**Rac2, Ras-related C3 botulinum toxin substrate 2 in Mus musculus [Q05144]**

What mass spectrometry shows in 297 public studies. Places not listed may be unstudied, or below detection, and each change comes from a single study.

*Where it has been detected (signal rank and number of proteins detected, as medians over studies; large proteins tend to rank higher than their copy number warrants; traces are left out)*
* spinal cord macrophages [#35 of 8400 (1 study)]
* Hoxb8-derived neutrophils [#28 of 3900 (1 study)]
* mast cells [#38 of 6600 (1 study)]
* splenic marginal zone B cells [#37 of 4900 (1 study)]
* marginal zone B cells [#37 of 4900 (1 study)]
* peritoneal mast cells [#44 of 4700 (1 study)]
* blood myeloid cells [#50 of 6000 (1 study)]
* bone marrow neutrophils [#62 of 3700 (4 studies, 33 to 1100)]
* γδT17 cells [#80 of 6100 (1 study)]
* bone marrow inflammatory monocytes [#99 of 6700 (1 study)]
* peritoneal exudate cells [#89 of 4700 (1 study)]
* Hoxb8 progenitor cells [#91 of 4800 (1 study)]
* naive CD8+ T cells [#100 of 4700 (2 studies, 90 to 120)]
* splenic CD4+ T cells [#64 of 1700 (1 study)]
* bone marrow [#85 of 2600 (5 studies, 63 to 740)]
* bone marrow pro/pre-B cells [#110 of 4200 (1 study)]
* leukemia stem cells [#140 of 6100 (2 studies, 58 to 210)]
* forearm bone [#140 of 6400 (1 study)]
* IMG microglial cells [#160 of 7700 (2 studies, 140 to 180)]
* natural killer cells [#130 of 4600 (2 studies, 93 to 170)]
* pelvis [#150 of 6100 (1 study)]
* CD4+ T cells [#150 of 6100 (9 studies, middle half 92 to 220)]
* activated T cells [#100 of 2300 (1 study)]
* calvaria [#140 of 4600 (1 study)]
* monocytic MDSCs [#96 of 1900 (1 study)]
* bone marrow-derived macrophages (Mus musculus with Mycobacterium avium) [#110 of 2100 (1 study)]
* AML cells [#180 of 5600 (1 study)]
* bone marrow stromal cells [#68 of 800 (1 study)]
* J774A.1 cells [#190 of 5900 (1 study)]
* spleen B cells [#190 of 5900 (2 studies, 140 to 240)]
* RAW264.7 cells [#180 of 4900 (5 studies, 140 to 1400)]
* osteoclasts [#160 of 3400 (1 study)]
* spleen T cells [#160 of 3300 (1 study)]
* CD8+ T cells [#230 of 6500 (15 studies, middle half 100 to 310)]
* bone marrow monocytes [#190 of 4100 (1 study)]
* lineage-negative bone marrow cells [#200 of 4000 (1 study)]
* induced regulatory T cells [#210 of 3800 (1 study)]
* T cells [#280 of 6100 (3 studies, 210 to 470)]
* preMegE bone marrow progenitors [#240 of 4200 (1 study)]
* blood progenitor cells [#340 of 8300 (1 study)]
* fetal liver HSPCs [#230 of 3800 (1 study)]
* peritoneal macrophages [#340 of 6800 (1 study)]
* BMA3.1A7 cells [#310 of 5500 (1 study)]
* cytotoxic T cells [#340 of 6600 (5 studies, 190 to 350)]
* naive CD4+ T cells [#210 of 2300 (2 studies, 170 to 240)]
* colon (Mus musculus with Citrobacter rodentium) [#300 of 4700 (1 study)]
* immortalized bone marrow-derived macrophages [#300 of 4400 (5 studies, 140 to 1800)]
* Hoxb8-derived macrophages [#330 of 5100 (2 studies, 160 to 500)]
* thymus [#420 of 7800 (3 studies, 230 to 440)]
* kidney abscess (Mus musculus with Staphylococcus aureus) [#220 of 2100 (1 study)]
* activated B cells [#430 of 7800 (2 studies, 380 to 470)]
* pancreatic epithelial cells [#360 of 5400 (1 study)]
* myeloid-derived suppressor cells [#92 of 340 (1 study)]
* bone marrow-derived macrophages [#310 of 3600 (13 studies, middle half 170 to 620)]
* preCFU-E bone marrow progenitors [#350 of 4400 (1 study)]
* abscess interface (Mus musculus with Staphylococcus aureus) [#270 of 2200 (1 study)]
* T-cell blasts [#370 of 4100 (1 study)]
* macrophages [#430 of 5500 (2 studies, 390 to 480)]
* spleen [#460 of 6100 (13 studies, middle half 160 to 720)]
* gonadal white adipocytes [#530 of 7600 (1 study)]
* splenic red pulp macrophages [#500 of 6400 (1 study)]
* blood basophils [#380 of 3700 (1 study)]
* pre-B cells [#360 of 3000 (2 studies, 230 to 500)]
* activated splenocytes [#480 of 5000 (1 study)]
* femur [#430 of 3700 (2 studies, 180 to 690)]
* Ba/F3 cells [#510 of 4900 (3 studies, 430 to 640)]
* immortalized macrophages [#440 of 3400 (2 studies, 330 to 560)]
* liver-recruited macrophages [#540 of 4600 (1 study)]
* cultured microglia [#680 of 7000 (1 study)]
* N9 microglia [#690 of 6300 (1 study)]
* saliva [#460 of 2700 (1 study)]
* microglia [#700 of 5600 (10 studies, middle half 260 to 1000)]
* subcutaneous white adipose tissue [#780 of 6100 (3 studies, 740 to 3500)]
* RAW264.7 cells (Mus musculus with Streptococcus suis) [#540 of 2800 (1 study)]
* lung neutrophils [#650 of 4000 (2 studies, 76 to 1200)]
* preosteoclasts [#780 of 5600 (1 study)]
* alveolar macrophages [#690 of 4000 (1 study)]
* B cells [#850 of 6000 (3 studies, 200 to 5100)]
* intestinal dendritic cells [#270 of 580 (1 study)]
* MutuDC cells [#900 of 6400 (1 study)]
* bone marrow-derived dendritic cells (Mus musculus with Murine coronavirus) [#630 of 2600 (1 study)]
* BV-2 cells [#990 of 6100 (4 studies, 350 to 1600)]
* hepatocellular carcinoma tumor [#420 of 1100 (1 study)]
* cecal submucosal edema [#630 of 2100 (1 study)]
* cochlea [#530 of 1300 (1 study)]
* kidney cortex [#630 of 1800 (1 study)]
* cardiomyocytes [#1100 of 5500 (1 study)]
* jejunum [#1400 of 7600 (2 studies, 1200 to 1500)]
* bronchoalveolar lavage fluid [#680 of 1900 (2 studies, 240 to 1100)]
* bone marrow-derived dendritic cells [#900 of 2900 (2 studies, 700 to 1100)]
* synovial fluid [#770 of 2000 (1 study)]
* epididymal white adipose tissue [#1500 of 6700 (2 studies, 760 to 2200)]
* lung [#1500 of 5700 (15 studies, middle half 1000 to 2200)]
* hematopoietic stem cells [#780 of 1500 (3 studies, 770 to 4100)]
* sublingual gland [#1300 of 3900 (1 study)]
* colon [#1400 of 4400 (8 studies, middle half 850 to 1800)]
* intestine [#2000 of 7600 (3 studies, 1700 to 4500)]
* Hoxb8-FL cells [#1200 of 2600 (1 study)]
* visceral adipose tissue [#2400 of 8700 (1 study)]
* cortical thymic epithelial cells [#1400 of 2900 (1 study)]
* lung tumor [#2000 of 5000 (2 studies, 1400 to 2600)]
* pancreatic islets [#2200 of 5500 (3 studies, 450 to 2900)]
* lymph node T cells [#2500 of 7000 (1 study)]
* brain endothelial cells [#2400 of 6400 (2 studies, 2200 to 2600)]
* cecum [#2000 of 4200 (1 study)]
* Th17 cells [#2100 of 4600 (2 studies, 440 to 3700)]
* subcutaneous adipose tissue [#2500 of 6200 (2 studies, 2100 to 2800)]
* pulmonary artery smooth muscle cells [#1500 of 2200 (1 study)]
* Th2 cells [#2700 of 7200 (2 studies, 740 to 4700)]
* testis [#2900 of 7800 (2 studies, 340 to 5500)]
* forepaw [#2000 of 3500 (1 study)]
* intestinal epithelial cells [#3000 of 7300 (1 study)]
* stomach [#3100 of 8000 (2 studies, 2100 to 4100)]
* kidney [#2900 of 6600 (5 studies, 400 to 4900)]
* liver [#2700 of 5800 (37 studies, middle half 1900 to 3400)]
* sciatic nerve [#3000 of 7000 (3 studies, 2800 to 3400)]
* ileum [#2800 of 6100 (1 study)]
* submandibular gland [#2300 of 3900 (1 study)]
* back skin [#2300 of 3600 (1 study)]
* pancreas [#3300 of 7400 (2 studies, 2800 to 3800)]
* skeletal muscle [#3200 of 6500 (3 studies, 380 to 4300)]
* skin [#2900 of 5500 (2 studies, 1900 to 4000)]
* cortical GFP-negative cells [#2800 of 4700 (1 study)]
* small intestine [#3500 of 6900 (1 study)]
* neuroblastoma tumor [#3900 of 8200 (2 studies, 2800 to 5000)]
* adipose tissue [#3600 of 6500 (1 study)]
* colon epithelial cells [#3400 of 5800 (2 studies, 2500 to 4200)]
* thoracic aorta [#4200 of 7900 (1 study)]
* small intestine epithelium [#3300 of 4900 (1 study)]
* cerebral cortex [#4000 of 7100 (2 studies, 3800 to 4300)]
* brown adipose tissue [#3800 of 6100 (3 studies, 3400 to 4300)]
* glomeruli [#4800 of 9700 (1 study)]
* ovary [#4700 of 7900 (1 study)]
* dorsal root ganglion [#5400 of 8800 (2 studies, 5200 to 5500)]
* spermatogonia [#5100 of 7300 (1 study)]

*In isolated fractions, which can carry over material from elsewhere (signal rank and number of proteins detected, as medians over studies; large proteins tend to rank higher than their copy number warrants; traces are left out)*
* cytotoxic T cells, extracellular vesicles [#24 of 1500 (1 study)]
* bone marrow, membranes [#68 of 8500 (1 study)]
* induced regulatory T cells, cell surface [#42 of 2400 (1 study)]
* T cells, extracellular vesicles [#38 of 620 (1 study)]
* bone marrow neutrophils, neutrophil extracellular traps [#100 of 4600 (1 study)]
* T-cell blasts, T-cell immunological synaptosomes [#94 of 3300 (1 study)]
* T-cell blasts, exosomes [#110 of 3100 (1 study)]
* RAW264.7 cells, exosomes [#61 of 790 (1 study)]
* RAW264.7 cells, phagosomes [#120 of 2800 (1 study)]
* bone marrow neutrophils, neutrophil extracellular traps (Mus musculus with SFTS virus) [#160 of 4200 (1 study)]
* striatum, synaptosomes [#220 of 7800 (1 study)]
* lung, extracellular vesicles [#160 of 3600 (1 study)]
* cultured cancer cell lines, extracellular vesicles [#120 of 1400 (1 study)]
* bone marrow, cytoplasm [#360 of 7300 (1 study)]
* mast cell intracellular traps, secretome [#120 of 440 (1 study)]
* splenic dendritic cells, plasma membrane [#240 of 1400 (1 study)]
* bone marrow-derived macrophages, extracellular vesicles [#190 of 830 (1 study)]
* bone marrow-derived macrophages, phagosomes [#330 of 2100 (1 study)]
* lung, nuclear extract [#830 of 7400 (1 study)]
* liver, extracellular matrix [#610 of 2800 (1 study)]
* MH-S cells, extracellular vesicles [#970 of 4300 (1 study)]
* brain microvessels, microvascular fragments [#2100 of 9100 (1 study)]
* liver, nuclear extract [#1900 of 6500 (1 study)]

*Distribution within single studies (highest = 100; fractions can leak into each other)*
* spleen 100, thymus 47, lung 23
* bone marrow 100, spleen 43, subcutaneous white adipose tissue 5, gonadal adipose tissue 3, down to brain 1
* cerebellum 100, frontal cortex 5, hippocampus 3

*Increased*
* Myc knockout vs control [splenic follicular B cells from mice, sorted and activated in culture with anti-IgM and IL-4 for 24 h]: 1.7-fold (n=3)
* smooth muscle Srf knockout vs Cre-negative control [whole aorta of Srf-floxed mice treated with tamoxifen]: 1.6-fold (n=6)
* LPS (48 h) vs untreated, wild type [bone marrow-derived macrophages from mice]: 1.8-fold (n=3)
* LPS (48 h) vs unchallenged, wild type mice [bronchoalveolar lavage fluid of mice]: 4-fold
* LPS (48 h) vs unchallenged, mannose receptor knockout mice [bronchoalveolar lavage fluid of mice]: 3.8-fold
* Emc3 knockout vs floxed control [brown adipose tissue of mice]: 2.6-fold (n=3)
* DSS colitis day 10 vs healthy [decellularized extracellular matrix of colon from mice]: 1.7-fold (n=5)
* DSS colitis day 38 vs healthy [decellularized extracellular matrix of colon from mice]: 2-fold (n=5)
* DSS colitis day 80 vs healthy [decellularized extracellular matrix of colon from mice]: 2-fold (n=5)
* wild-type C. rodentium-attached cells (6 dpi) vs uninfected [EpCAM+ colonic epithelial cells sorted from distal colon of C57BL/6 mice]: 1.4-fold (n=3)
* C. rodentium-attached vs non-attached cells, wild-type infection at 6 dpi [EpCAM+ colonic epithelial cells sorted from distal colon of C57BL/6 mice]: 1.6-fold (n=3)
* lysolecithin lesion at 7 dpi vs no injection [corpus callosum of mice]: quantified only in 7 dpi (n=4)
* lysolecithin lesion at 14 dpi vs no injection [corpus callosum of mice]: quantified only in 14 dpi (n=5)
* treated vs untreated [distal colon of mice]: 3.5-fold (n=8)
* medium from Atg7 knockout adipocytes vs medium from wild type adipocytes, both on high-fat diet [medium conditioned for 24 h by gonadal white adipose tissue adipocytes from high-fat-diet-fed mice]: 2.2-fold (n=4)
* day 4 neutrophils vs day 0 progenitors, control cells [neutrophils differentiated from mouse Hoxb8 cells for 4 days vs mouse Hoxb8 cell-derived progenitors, before differentiation]: 4.4-fold (n=3)
* Schistosoma mansoni infection (7 weeks) vs uninfected [paraffin-embedded ileum of female C57BL/6 mice]: quantified only in week 7 infected (n=3)
* 7 weeks vs 5 weeks after Schistosoma mansoni infection [paraffin-embedded ileum of female C57BL/6 mice]: quantified only in week 7 infected (n=3)
* Pam3CSK4 (100 ng/mL, 6 h) vs untreated [immortalized bone-marrow-derived macrophages from mice]: 2.7-fold (n=3)
* extracellular Kdo2-lipid A (1 ng/mL, 24 h) vs untreated [immortalized bone-marrow-derived macrophages from mice]: 1.8-fold (n=3)
* transfected Kdo2-lipid A (1 ng/mL, 24 h) vs untreated [immortalized bone-marrow-derived macrophages from mice]: 1.8-fold (n=3)
* Pam3CSK4 priming then transfected Kdo2-lipid A vs untreated [immortalized bone-marrow-derived macrophages from mice]: 2.3-fold (n=3)
* Pam3CSK4 priming then transfected lipid IVa vs untreated [immortalized bone-marrow-derived macrophages from mice]: 1.9-fold (n=3)
* LPS (24 h) vs untreated [immortalized mouse macrophages (wild type)]: 1.6-fold (n=3)
* wild-type Citrobacter rodentium infection vs uninfected [intestinal epithelial cells isolated from the colon of mice]: 1.5-fold (n=2)
* Coxiella burnetii infection vs uninfected [extracellular vesicles from J774 mouse macrophage cultures]: 1.8-fold
* unilateral ureteral obstruction vs sham operation [kidney of adult mice]: quantified only in UUO (n=5)
* liver-specific Uox knockout vs control [kidney of mice with hepatocyte-specific Uox deletion and control mice]: 3.9-fold (n=6)
* high-fat diet, L-NAME and chronic hypoxia vs standard chow diet [left ventricle of adult mice]: 2.9-fold (n=5)
* CDAHFD vs regular chow [liver of mice]: 2-fold (n=6)
* CCl4 vs olive oil control [liver of male C57BL/6 mice]: 1.8-fold (n=3)
* hepatocyte Tsc1 knockout with RagA GTP vs wild type [livers of adult female mice after 24 h fasting]: 1.8-fold (n=4)
* advanced NASH (fibrotic) vs normal [liver of mice]: 1.9-fold (n=8)
* hepatocyte-specific Atg7 knockout vs control [cytoplasmic fraction of livers from 3-month-old C57BL/6 mice]: 2.6-fold
* fast food-mimicking diet vs low-fat diet, both at 22 °C for 16 weeks [liver of adult male mice]: 1.9-fold (n=6)
* fast food-mimicking diet vs low-fat diet, both at 22 °C for 24 weeks [liver of adult male mice]: 2.8-fold (n=6)
* high-fat diet vs normal chow diet [liver of mice]: 1.7-fold (n=8)
* LPS vs saline control [lung of adult male C57BL/6 mice]: 4.5-fold (n=3)
* LPS plus insulin vs saline control [lung of adult male C57BL/6 mice]: 3.5-fold (n=3)
* 4T1 tumor-bearing sham-irradiated vs non-tumor-bearing control [lungs of adult female Balb/c mice]: 2.9-fold (n=4)
* Neisseria OMVs (50 µg/mL, 24 h) vs PBS [mouse macrophages in culture]: 1.8-fold (n=3)
* monocytic MDSC vs TAM [purified monocytic myeloid-derived suppressor cells differentiated ex vivo from bone marrow of C57BL/6 mice vs ex vivo differentiated bone marrow-derived myeloid cells of C57BL/6 mice cultured in B16F0-MCSF conditioned medium]: 5-fold (n=3)
* CpG vs mock [MutuDC dendritic cell line from mouse]: 2.4-fold (n=3)
* cerulein-induced acute pancreatitis vs sham [pancreas of mice]: 6.9-fold (n=6)
* treated vs untreated [proximal colon of mice]: 3.6-fold (n=8)
* Psmb7 knockout vs ROSA control knockout, both stimulated with LPS [RAW264.7-Dox-Cas9 mouse macrophage cells with Cas9 induced by doxycycline]: 1.8-fold (n=3)
* high-fat diet, L-NAME and chronic hypoxia vs standard chow diet [right ventricle of adult mice]: 2.3-fold (n=4)
* imiquimod with vehicle gel vs vehicle gel only [back skin of adult mice]: 7.2-fold (n=6)
* early pachytene vs zygotene spermatocytes [sorted male germ cells from mouse testis]: 1.6-fold (n=3)
* 4 weeks vs 1 week of age [spleen of C57BL/6J mice]: 2.4-fold (n=10)
* corneal abrasion (18 h) vs basal, in Pax6+/+ mice [tears of adult female mice]: quantified only in Female WT abraded (n=5)

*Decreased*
* activated vs naive [primary B cells from mouse lymph nodes]: 2.6-fold (n=3)
* LPS and IL-4 (24 h) vs naive [CD19+ B cells sorted from lymph nodes of adult C57BL/6 mice]: 1.5-fold (n=3)
* anti-CD40 + IL-4 (40 h) vs naive [B cells purified from lymph nodes of adult C57BL/6 mice]: 2.1-fold (n=3)
* anti-IgM (40 h) vs naive [B cells purified from lymph nodes of adult C57BL/6 mice]: 2.4-fold (n=3)
* anti-IgM + anti-CD40 (40 h) vs naive [B cells purified from lymph nodes of adult C57BL/6 mice]: 2.7-fold (n=3)
* anti-IgM + anti-CD40 + IL-4 (40 h) vs naive [B cells purified from lymph nodes of adult C57BL/6 mice]: 3.2-fold (n=3)
* anti-IgM + IL-4 (40 h) vs naive [B cells purified from lymph nodes of adult C57BL/6 mice]: 2.9-fold (n=3)
* CD3/CD28 activation for 24 h vs non-stimulated, empty vector [primary CD4+ T cells from mice transduced with an empty vector]: 1.6-fold (n=4)
* CD3/CD28 activation for 48 h vs non-stimulated, empty vector [primary CD4+ T cells from mice transduced with an empty vector]: 1.7-fold (n=4)
* CD3/CD28 stimulation for 48 h vs not stimulated, Foxk1 knockout [CD8+ T cells from wild-type mice]: 3.3-fold (n=4)
* neonatal vs normal-hearing adult [cochleae of male BALB/c mice vs cochleae of adult male BALB/c mice]: 2.2-fold (n=3)
* high-fat diet-induced obesity vs chow-fed control [inguinal white adipose tissue of adult male C57BL/6J mice]: 1.7-fold (n=5)
* AML1-ETO-driven vs MLL-AF9-driven leukemia [leukemia stem cell-enriched GFP+Kit+ bone marrow cells from mice transplanted with LSK cells transduced with an oncogene]: 3.6-fold (n=4)
* NPLC0393 vs no NPLC0393, both with CCl4 [liver of male C57BL/6 mice]: 1.5-fold (n=3)
* HPRT1 DsiRNA lipid nanoparticles vs no lipid nanoparticles, wild type [liver of mice]: 1.6-fold (n=3)
* HPRT1 DsiRNA lipid nanoparticles vs no lipid nanoparticles, LDLR knockout [liver of mice]: 1.9-fold (n=3)
* 4 weeks vs 1 week of age [liver of C57BL/6J mice]: 3.4-fold (n=10)
* APP NL-G-F knock-in vs wild type, 12 months old [CD11b-positive microglia isolated from cerebrum of mice]: 1.7-fold (n=3)
* 24 h activation with anti-CD3/CD28 vs resting, young mice [naive CD4+ T cells purified from spleens of mice]: 2-fold (n=3)
* LPS vs untreated, in ROSA control knockout cells [RAW264.7-Dox-Cas9 mouse macrophage cells with Cas9 induced by doxycycline]: 1.7-fold (n=3)
* zileuton vs vehicle gel, both with imiquimod [back skin of adult mice]: 2.3-fold (n=6)
* cligosiban vs vehicle gel, both with imiquimod [back skin of adult mice]: 2.3-fold (n=6)
* anti-IL-17RA antibody vs vehicle gel, both with imiquimod [back skin of adult mice]: 2.3-fold (n=6)
* activated (CD11a-positive) vs control (CD11a-negative) CD4+ T cells, in P2rx7 knockout mice [flow-sorted splenic CD4+ T cells from Plasmodium chabaudi-infected mice at day 6 of infection]: 1.6-fold (n=3)
* cold (5 °C) vs thermoneutral (30 °C), 3 weeks [subcutaneous white adipose tissue of male C57BL/6J mice]: 2.5-fold (n=5)

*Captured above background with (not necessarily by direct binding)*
* TurboID-expressing cells vs untransduced cells, both with biotin and PBS [streptavidin pull-downs of biotinylated proteins from BV-2 mouse microglia expressing TurboID alone vs streptavidin pull-downs of biotinylated proteins from untransduced BV-2 mouse microglia]: 6-fold (n=3)

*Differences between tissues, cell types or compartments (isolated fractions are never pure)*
* isolated brain endothelial cells vs full brain tissue [Mus musculus]: quantified only in Brain endothelial cells (n=4)
* cerebellum vs frontal cortex [Mus musculus]: 18-fold higher (n=8)
* cTECs vs mTECs [Mus musculus]: 1.4-fold lower (n=3)
* kidney vs liver, ZT4 [Mus musculus nuclear extract]: 1.8-fold lower (n=3)
* kidney vs liver, ZT7 [Mus musculus nuclear extract]: 1.5-fold lower (n=3)
* abscess vs cortex, 4 days post infection [Mus musculus]: 4.9-fold higher (n=3)
* lung vs kidney [Mus musculus]: quantified only in lung (n=3)
* lung vs liver, ZT7 [Mus musculus nuclear extract]: 4.7-fold higher (n=3)
* lung vs liver, ZT10 [Mus musculus nuclear extract]: 2.8-fold higher (n=3)
* sorted mast cells vs total peritoneal exudate cells [Mus musculus]: 2-fold higher (n=6)
* TIS vs parental cell lysate [Mus musculus T-cell blasts]: 8.6-fold higher (n=3)
* exosomes vs parental cell lysate [Mus musculus T-cell blasts]: 11-fold higher (n=3)
* TIS vs parental cell lysate [Mus musculus T-cell blasts]: 16-fold higher (n=3)
* exosomes vs parental cell lysate [Mus musculus T-cell blasts]: 3.7-fold higher (n=3)
* thymus vs spleen [Mus musculus]: 2.4-fold lower (n=3)